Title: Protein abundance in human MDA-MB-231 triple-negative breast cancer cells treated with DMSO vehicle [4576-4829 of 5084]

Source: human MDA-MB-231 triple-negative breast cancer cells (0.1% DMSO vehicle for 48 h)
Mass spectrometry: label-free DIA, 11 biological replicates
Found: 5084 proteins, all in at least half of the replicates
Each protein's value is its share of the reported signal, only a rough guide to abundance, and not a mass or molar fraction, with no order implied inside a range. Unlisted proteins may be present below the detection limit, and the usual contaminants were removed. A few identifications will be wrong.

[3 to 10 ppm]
AAMDC Mth938 domain-containing protein [Q9H7C9]
ABLIM1 Actin-binding LIM protein 1 [O14639]
AGAP3 Arf-GAP with GTPase, ANK repeat and PH domain-containing protein 3 [Q96P47]
AJUBA LIM domain-containing protein ajuba [Q96IF1]
ALG3 Dol-P-Man:Man(5)GlcNAc(2)-PP-Dol alpha-1,3-mannosyltransferase [Q92685]
AMOTL2 Angiomotin-like protein 2 [Q9Y2J4]
ANKRD50 Ankyrin repeat domain-containing protein 50 [Q9ULJ7]
ANKS1A Ankyrin repeat and SAM domain-containing protein 1A [Q92625]
APPL2 DCC-interacting protein 13-beta [Q8NEU8]
APTX Aprataxin [Q7Z2E3]
ARHGAP17 Rho GTPase-activating protein 17 [Q68EM7]
ARID2 AT-rich interactive domain-containing protein 2 [Q68CP9]
ARRB1 Beta-arrestin-1 [P49407]
ASAP2 Arf-GAP with SH3 domain, ANK repeat and PH domain-containing protein 2 [O43150]
ATAD2 ATPase family AAA domain-containing protein 2 [Q6PL18]
ATAT1 Alpha-tubulin N-acetyltransferase 1 [Q5SQI0]
ATG4B Cysteine protease ATG4B [Q9Y4P1]
ATXN3 Ataxin-3 [P54252]
AURKB Aurora kinase B [Q96GD4]
BCL10 B-cell lymphoma/leukemia 10 [O95999]
BIRC6 Dual E2 ubiquitin-conjugating enzyme/E3 ubiquitin-protein ligase BIRC6 [Q9NR09]
BSDC1 BSD domain-containing protein 1 [Q9NW68]
C19orf47 Uncharacterized protein C19orf47 [Q8N9M1]
C1GALT1C1 C1GALT1-specific chaperone 1 [Q96EU7]
C1orf122 Uncharacterized protein C1orf122 [Q6ZSJ8]
C1orf174 UPF0688 protein C1orf174 [Q8IYL3]
CACTIN Splicing factor Cactin [Q8WUQ7]
CAMSAP2 Calmodulin-regulated spectrin-associated protein 2 [Q08AD1]
CARMIL2 Capping protein, Arp2/3 and myosin-I linker protein 2 [Q6F5E8]
CASC3 Protein CASC3 [O15234]
CASKIN2 Caskin-2 [Q8WXE0]
CASP6 Caspase-6 [P55212]
CASTOR2 Cytosolic arginine sensor for mTORC1 subunit 2 [A6NHX0]
CBX2 Chromobox protein homolog 2 [Q14781]
CBX8 Chromobox protein homolog 8 [Q9HC52]
CCM2 Cerebral cavernous malformations 2 protein [Q9BSQ5]
CCNB1 G2/mitotic-specific cyclin-B1 [P14635]
CCNT1 Cyclin-T1 [O60563]
CCNT2 Cyclin-T2 [O60583]
CEP97 Centrosomal protein of 97 kDa [Q8IW35]
CHD8 Chromodomain-helicase-DNA-binding protein 8 [Q9HCK8]
CHTF18 Chromosome transmission fidelity protein 18 homolog [Q8WVB6]
CLTB Clathrin light chain B [P09497]
CNNM4 Metal transporter CNNM4 [Q6P4Q7]
CNOT10 CCR4-NOT transcription complex subunit 10 [Q9H9A5]
COL16A1 Collagen alpha-1(XVI) chain [Q07092]
COQ8B Atypical kinase COQ8B, mitochondrial [Q96D53]
CRIM1 Cysteine-rich motor neuron 1 protein [Q9NZV1]
CTIF CBP80/20-dependent translation initiation factor [O43310]
CXXC1 CXXC-type zinc finger protein 1 [Q9P0U4]
DCBLD1 Discoidin, CUB and LCCL domain-containing protein 1 [Q8N8Z6]
DDB2 DNA damage-binding protein 2 [Q92466]
DDX28 Probable ATP-dependent RNA helicase DDX28 [Q9NUL7]
DHX40 Probable ATP-dependent RNA helicase DHX40 [Q8IX18]
DLGAP5 Disks large-associated protein 5 [Q15398]
DNAJB12 DnaJ homolog subfamily B member 12 [Q9NXW2]
EIF4EBP1 Eukaryotic translation initiation factor 4E-binding protein 1 [Q13541]
ELOA Elongin-A [Q14241]
EMC8 ER membrane protein complex subunit 8 [O43402]
ENOSF1 Mitochondrial enolase superfamily member 1 [Q7L5Y1]
ENPP1 Ectonucleotide pyrophosphatase/phosphodiesterase family member 1 [P22413]
EPC1 Enhancer of polycomb homolog 1 [Q9H2F5]
ERCC4 DNA repair endonuclease XPF [Q92889]
EXOC6 Exocyst complex component 6 [Q8TAG9]
EYA3 Protein phosphatase EYA3 [Q99504]
FAM111A Serine protease FAM111A [Q96PZ2]
FBXO3 F-box only protein 3 [Q9UK99]
FHIP2A FHF complex subunit HOOK interacting protein 2A [Q5W0V3]
FLVCR1 Choline/ethanolamine transporter FLVCR1 [Q9Y5Y0]
FMNL3 Formin-like protein 3 [Q8IVF7]
FOXO3 Forkhead box protein O3 [O43524]
FRA10AC1 Protein FRA10AC1 [Q70Z53]
GDF15 Growth/differentiation factor 15 [Q99988]
GGA3 ADP-ribosylation factor-binding protein GGA3 [Q9NZ52]
GLIPR1 Glioma pathogenesis-related protein 1 [P48060]
GOLGA1 Golgin subfamily A member 1 [Q92805]
GPALPP1 GPALPP motifs-containing protein 1 [Q8IXQ4]
GTF2H1 General transcription factor IIH subunit 1 [P32780]
H6PD GDH/6PGL endoplasmic bifunctional protein [O95479]
HDAC6 Protein deacetylase HDAC6 [Q9UBN7]
HEATR5B HEAT repeat-containing protein 5B [Q9P2D3]
HLA-E HLA class I histocompatibility antigen, alpha chain E [P13747]
HSPA12A Heat shock 70 kDa protein 12A [O43301]
HTT Huntingtin [P42858]
IER3IP1 Immediate early response 3-interacting protein 1 [Q9Y5U9]
IGSF8 Immunoglobulin superfamily member 8 [Q969P0]
INPPL1 Phosphatidylinositol 3,4,5-trisphosphate 5-phosphatase 2 [O15357]
INTS12 Integrator complex subunit 12 [Q96CB8]
IRS2 Insulin receptor substrate 2 [Q9Y4H2]
ITPR2 Inositol 1,4,5-trisphosphate-gated calcium channel ITPR2 [Q14571]
ITPRIP Inositol 1,4,5-trisphosphate receptor-interacting protein [Q8IWB1]
ITSN1 Intersectin-1 [Q15811]
JUN Transcription factor Jun [P05412]
KDELR2 ER lumen protein-retaining receptor 2 [P33947]
KIFC1 Kinesin-like protein KIFC1 [Q9BW19]
KLC4 Kinesin light chain 4 [Q9NSK0]
KLF16 Krueppel-like factor 16 [Q9BXK1]
KLHDC4 Kelch domain-containing protein 4 [Q8TBB5]
KMT2A Histone-lysine N-methyltransferase 2A [Q03164]
KRI1 Protein KRI1 homolog [Q8N9T8]
MANBAL Protein MANBAL [Q9NQG1]
MAP3K7 Mitogen-activated protein kinase kinase kinase 7 [O43318]
MAP3K8 Mitogen-activated protein kinase kinase kinase 8 [P41279]
MAPK9 Mitogen-activated protein kinase 9 [P45984]
MAPKAPK2 MAP kinase-activated protein kinase 2 [P49137]
MARK3 MAP/microtubule affinity-regulating kinase 3 [P27448]
MCRIP2 MAPK regulated corepressor interacting protein 2 [Q9BUT9]
MED1 Mediator of RNA polymerase II transcription subunit 1 [Q15648]
METTL15 12S rRNA N(4)-cytidine methyltransferase METTL15 [A6NJ78]
MICU2 Calcium uptake protein 2, mitochondrial [Q8IYU8]
MIDEAS Mitotic deacetylase-associated SANT domain protein [Q6PJG2]
MKLN1 Muskelin [Q9UL63]
MORF4L1 Mortality factor 4-like protein 1 [Q9UBU8]
MPLKIP M-phase-specific PLK1-interacting protein [Q8TAP9]
MRGBP MRG/MORF4L-binding protein [Q9NV56]
MRPL57 Large ribosomal subunit protein mL63 [Q9BQC6]
MTA3 Metastasis-associated protein MTA3 [Q9BTC8]
MTHFS 5-formyltetrahydrofolate cyclo-ligase [P49914]
MTSS2 Protein MTSS 2 [Q765P7]
MTX3 Metaxin-3 [Q5HYI7]
NCAPD3 Condensin-2 complex subunit D3 [P42695]
NCAPH2 Condensin-2 complex subunit H2 [Q6IBW4]
NCOA3 Nuclear receptor coactivator 3 [Q9Y6Q9]
NCOR1 Nuclear receptor corepressor 1 [O75376]
NF2 Merlin [P35240]
NFAT5 Nuclear factor of activated T-cells 5 [O94916]
NHSL1 NHS-like protein 1 [Q5SYE7]
NME6 Nucleoside diphosphate kinase 6 [O75414]
NOL8 Nucleolar protein 8 [Q76FK4]
NPEPL1 Probable aminopeptidase NPEPL1 [Q8NDH3]
NSD3 Histone-lysine N-methyltransferase NSD3 [Q9BZ95]
NSMCE3 Non-structural maintenance of chromosomes element 3 homolog [Q96MG7]
NUDT15 Nucleotide triphosphate diphosphatase NUDT15 [Q9NV35]
NUF2 Kinetochore protein Nuf2 [Q9BZD4]
P3H3 Prolyl 3-hydroxylase 3 [Q8IVL6]
PALS1 Protein PALS1 [Q8N3R9]
PANK2 Pantothenate kinase 2, mitochondrial [Q9BZ23]
PARG Poly(ADP-ribose) glycohydrolase [Q86W56]
PARL Presenilin-associated rhomboid-like protein, mitochondrial [Q9H300]
PARP12 Protein mono-ADP-ribosyltransferase PARP12 [Q9H0J9]
PDPK2P Putative 3-phosphoinositide-dependent protein kinase 2 [Q6A1A2]
PEX5 Peroxisomal targeting signal 1 receptor [P50542]
PGGT1B Geranylgeranyl transferase type-1 subunit beta [P53609]
PHF14 PHD finger protein 14 [O94880]
PHLDA3 Pleckstrin homology-like domain family A member 3 [Q9Y5J5]
PIAS2 E3 SUMO-protein ligase PIAS2 [O75928]
PIP4P2 Type 2 phosphatidylinositol 4,5-bisphosphate 4-phosphatase [Q8N4L2]
PKP4 Plakophilin-4 [Q99569]
PLIN4 Perilipin-4 [Q96Q06]
PLK1 Serine/threonine-protein kinase PLK1 [P53350]
PMS2 Mismatch repair endonuclease PMS2 [P54278]
POFUT2 GDP-fucose protein O-fucosyltransferase 2 [Q9Y2G5]
POLR2L DNA-directed RNA polymerases I, II, and III subunit RPABC5 [P62875]
POLR2M DNA-directed RNA polymerase II subunit GRINL1A [P0CAP2]
POLR3A DNA-directed RNA polymerase III subunit RPC1 [O14802]
POLR3E DNA-directed RNA polymerase III subunit RPC5 [Q9NVU0]
PPIG Peptidyl-prolyl cis-trans isomerase G [Q13427]
PPP1R12C Protein phosphatase 1 regulatory subunit 12C [Q9BZL4]
PPP1R21 Protein phosphatase 1 regulatory subunit 21 [Q6ZMI0]
PPP6R2 Serine/threonine-protein phosphatase 6 regulatory subunit 2 [O75170]
PRPF18 Pre-mRNA-splicing factor 18 [Q99633]
PSEN1 Presenilin-1 [P49768]
PSMG4 Proteasome assembly chaperone 4 [Q5JS54]
PSRC1 Proline/serine-rich coiled-coil protein 1 [Q6PGN9]
PTGR2 Prostaglandin reductase 2 [Q8N8N7]
PTP4A2 Protein tyrosine phosphatase type IVA 2 [Q12974]
RAB2B Ras-related protein Rab-2B [Q8WUD1]
RASAL2 Ras GTPase-activating protein nGAP [Q9UJF2]
RBM19 Probable RNA-binding protein 19 [Q9Y4C8]
RBMXL1 RNA binding motif protein, X-linked-like-1 [Q96E39]
RBSN Rabenosyn-5 [Q9H1K0]
RCHY1 RING finger and CHY zinc finger domain-containing protein 1 [Q96PM5]
RLIG1 RNA ligase 1 [Q8N999]
RNASEH2B Ribonuclease H2 subunit B [Q5TBB1]
RNF170 E3 ubiquitin-protein ligase RNF170 [Q96K19]
RPAP2 Putative RNA polymerase II subunit B1 CTD phosphatase RPAP2 [Q8IXW5]
RUNX2 Runt-related transcription factor 2 [Q13950]
S100A9 Protein S100-A9 [P06702]
SCAF11 Protein SCAF11 [Q99590]
SENP1 Sentrin-specific protease 1 [Q9P0U3]
SETDB1 Histone-lysine N-methyltransferase SETDB1 [Q15047]
SFXN4 Sideroflexin-4 [Q6P4A7]
SIK3 Serine/threonine-protein kinase SIK3 [Q9Y2K2]
SLC19A1 Reduced folate transporter [P41440]
SLC26A2 Sulfate transporter [P50443]
SLC39A14 Metal cation symporter ZIP14 [Q15043]
SLC39A6 Zinc transporter ZIP6 [Q13433]
SLCO4A1 Solute carrier organic anion transporter family member 4A1 [Q96BD0]
SMARCAL1 SWI/SNF-related matrix-associated actin-dependent regulator of chromatin subfamily A-like protein 1 [Q9NZC9]
SMIM12 Small integral membrane protein 12 [Q96EX1]
SMOC1 SPARC-related modular calcium-binding protein 1 [Q9H4F8]
SPAST Spastin [Q9UBP0]
SPATS2 Spermatogenesis-associated serine-rich protein 2 [Q86XZ4]
SPRY4 Protein sprouty homolog 4 [Q9C004]
SREBF1 Sterol regulatory element-binding protein 1 [P36956]
SSH1 Protein phosphatase Slingshot homolog 1 [Q8WYL5]
ST7 Suppressor of tumorigenicity 7 protein [Q9NRC1]
STIM1 Stromal interaction molecule 1 [Q13586]
STK32C Serine/threonine-protein kinase 32C [Q86UX6]
SURF6 Surfeit locus protein 6 [O75683]
SUZ12 Polycomb protein SUZ12 [Q15022]
SYNE1 Nesprin-1 [Q8NF91]
TAF6L TAF6-like RNA polymerase II p300/CBP-associated factor-associated factor 65 kDa subunit 6L [Q9Y6J9]
TANC2 Protein TANC2 [Q9HCD6]
TAPT1 Transmembrane anterior posterior transformation protein 1 homolog [Q6NXT6]
TARBP1 tRNA (guanosine(18)-2'-O)-methyltransferase TARBP1 [Q13395]
TARS3 Threonine--tRNA ligase 2, cytoplasmic [A2RTX5]
TENM3 Teneurin-3 [Q9P273]
TENT4B Terminal nucleotidyltransferase 4B [Q8NDF8]
TERF2 Telomeric repeat-binding factor 2 [Q15554]
TIMM17A Mitochondrial import inner membrane translocase subunit Tim17-A [Q99595]
TK2 Thymidine kinase 2, mitochondrial [O00142]
TLK1 Serine/threonine-protein kinase tousled-like 1 [Q9UKI8]
TMEM115 Transmembrane protein 115 [Q12893]
TMEM41A Transmembrane protein 41A [Q96HV5]
TOM1L2 TOM1-like protein 2 [Q6ZVM7]
TONSL Tonsoku-like protein [Q96HA7]
TPRKB EKC/KEOPS complex subunit TPRKB [Q9Y3C4]
TRAF2 TNF receptor-associated factor 2 [Q12933]
TTC28 Tetratricopeptide repeat protein 28 [Q96AY4]
TTC38 Tetratricopeptide repeat protein 38 [Q5R3I4]
TTF2 Transcription termination factor 2 [Q9UNY4]
TTI2 TELO2-interacting protein 2 [Q6NXR4]
TTK Dual specificity protein kinase TTK [P33981]
TTYH3 Protein tweety homolog 3 [Q9C0H2]
TUBGCP6 Gamma-tubulin complex component 6 [Q96RT7]
TXN2 Thioredoxin, mitochondrial [Q99757]
UBE2F NEDD8-conjugating enzyme UBE2F [Q969M7]
UBE2G1 Ubiquitin-conjugating enzyme E2 G1 [P62253]
UEVLD Ubiquitin-conjugating enzyme E2 variant 3 [Q8IX04]
UNC5B Netrin receptor UNC5B [Q8IZJ1]
UPF3B Regulator of nonsense transcripts 3B [Q9BZI7]
USF2 Upstream stimulatory factor 2 [Q15853]
USP36 Ubiquitin carboxyl-terminal hydrolase 36 [Q9P275]
USP48 Ubiquitin carboxyl-terminal hydrolase 48 [Q86UV5]
VARS2 Valine--tRNA ligase, mitochondrial [Q5ST30]
VEZF1 Vascular endothelial zinc finger 1 [Q14119]
VPS26C Vacuolar protein sorting-associated protein 26C [O14972]
VPS52 Vacuolar protein sorting-associated protein 52 homolog [Q8N1B4]
WBP4 WW domain-binding protein 4 [O75554]
WDR33 pre-mRNA 3' end processing protein WDR33 [Q9C0J8]
WDR91 WD repeat-containing protein 91 [A4D1P6]
WWP2 NEDD4-like E3 ubiquitin-protein ligase WWP2 [O00308]
YY1 Transcriptional repressor protein YY1 [P25490]
ZC3HAV1L Zinc finger CCCH-type antiviral protein 1-like [Q96H79]
ZCCHC3 Zinc finger CCHC domain-containing protein 3 [Q9NUD5]
ZDHHC20 Palmitoyltransferase ZDHHC20 [Q5W0Z9]
ZEB1 Zinc finger E-box-binding homeobox 1 [P37275]
ZMAT2 Zinc finger matrin-type protein 2 [Q96NC0]
ZMYM3 Zinc finger MYM-type protein 3 [Q14202]
ZMYND8 MYND-type zinc finger-containing chromatin reader ZMYND8 [Q9ULU4]
ZNF280C Zinc finger protein 280C [Q8ND82]
ZNF592 Zinc finger protein 592 [Q92610]
ZNF787 Zinc finger protein 787 [Q6DD87]